**Pdxdc1 – Pyridoxal-dependent decarboxylase domain-containing protein 1 in Rattus norvegicus**

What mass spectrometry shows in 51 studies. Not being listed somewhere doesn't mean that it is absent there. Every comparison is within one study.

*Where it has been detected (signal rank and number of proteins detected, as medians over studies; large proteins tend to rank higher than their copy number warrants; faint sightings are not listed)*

submandibular gland | #210 of 4700 (1 study)
prostate | #440 of 3900 (1 study)
colon | #340 of 1800 (1 study)
neurointermediate lobe of pituitary | #910 of 7400 (2 studies, 770 to 1100)
INS-1E cells | #940 of 6300 (2 studies, 920 to 960)
spermatids | #780 of 4200 (1 study)
atrial cardiomyocytes | #830 of 4400 (1 study)
Sertoli cells | #1100 of 4400 (1 study)
PC12 cells | #1100 of 3700 (2 studies, 430 to 1700)
astrocytes | #1100 of 3700 (1 study)
NR8383 cells | #1500 of 6000 (1 study)
spermatocytes | #1300 of 4300 (1 study)
spinal cord | #1700 of 6700 (2 studies, 1300 to 2100)
testis | #1400 of 4400 (2 studies)
INS-1 cells | #1500 of 5000 (1 study)
cultured neuronal cells | #1800 of 6300 (1 study)
cardiomyocytes | #1400 of 4000 (3 studies, 1400 to 2700)
lung | #2000 of 7600 (2 studies, 1600 to 2400)
cardiac fibroblasts | #1200 of 2800 (1 study)
kidney | #1900 of 6200 (4 studies, 1600 to 2300)
RCS cells | #1400 of 3400 (1 study)
liver | #1500 of 3700 (7 studies, 790 to 1700)
ovary | #1200 of 2400 (1 study)
primitive heart tube | #2100 of 7100 (1 study)
primary hepatocytes | #1200 of 2200 (1 study)
left atrium | #2000 of 5600 (1 study)
cortical neurons | #1800 of 4700 (1 study)
frontal cortex | #2200 of 6700 (1 study)
heart | #2300 of 6700 (1 study)
cardiomyocyte-neuron co-culture | #1400 of 2500 (1 study)
right atrium | #2200 of 5700 (1 study)
oligodendrocyte precursor cells | #1800 of 3400 (1 study)
bone marrow mesenchymal stromal cells | #2700 of 7300 (1 study)
trigeminal ganglion | #2200 of 4800 (1 study)
kidney tubules | #2500 of 5900 (1 study)
heart primordium | #2900 of 7200 (1 study)
cerebellar white matter | #2500 of 4900 (1 study)
hippocampus | #3200 of 8000 (3 studies, 2900 to 4000)
left ventricle | #2800 of 5400 (1 study)
right ventricle | #2800 of 5300 (1 study)
brain | #3000 of 6100 (2 studies, 2600 to 3400)
cerebellum molecular layer | #2800 of 5100 (1 study)
glomerulus | #3000 of 6200 (1 study)
medial prefrontal cortex | #3000 of 4500 (1 study)

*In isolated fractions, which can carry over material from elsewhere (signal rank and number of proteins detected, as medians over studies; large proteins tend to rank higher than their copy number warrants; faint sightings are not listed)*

INS-1E cells, cytoplasm | #580 of 6800 (1 study)
INS-1E cells, membranes | #2000 of 9300 (1 study)

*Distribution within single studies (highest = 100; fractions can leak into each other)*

left atrium 100, right atrium 81, right ventricle 50, left ventricle 48
testis 100, kidney 55, lung 42
fractions of INS-1E cells: cytoplasm 100, whole 43, membranes 16, nucleus 6

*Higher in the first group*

Tbx18 transduction vs GFP transduction — neonatal rat ventricular myocytes in culture — 1.3x (n=5)

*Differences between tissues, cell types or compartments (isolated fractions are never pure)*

cytoplasm vs total lysate — Rattus norvegicus INS-1E cells — 1.7x higher (n=3)
membrane fraction vs total lysate — Rattus norvegicus INS-1E cells — 3.5x lower (n=3)
nucleus vs total lysate — Rattus norvegicus INS-1E cells — 7.3x lower (n=3)
left atrium vs left ventricle — heart tissue of rats — 2.1x higher (n=3)
right atrium vs right ventricle — heart tissue of rats — 1.6x higher (n=3)
testis vs kidney — Rattus norvegicus — 1.9x higher (n=4)

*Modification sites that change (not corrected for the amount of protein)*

S563 phosphorylation (A0A0G2K7V9): DNP vs untreated — differentiated rat L6 myotubes — 7.1x higher (n=4)
S563 phosphorylation (A0A0G2K7V9): aripiprazole vs untreated — differentiated rat L6 myotubes — 9.6x higher (n=4)
S571 phosphorylation (A0A0G2K7V9): hyperosmotic stress vs untreated — differentiated rat L6 myotubes — 1.7x lower (n=3)
S624 phosphorylation (A0A0G2K7V9): hyperosmotic stress vs untreated — differentiated rat L6 myotubes — 2.2x lower (n=3)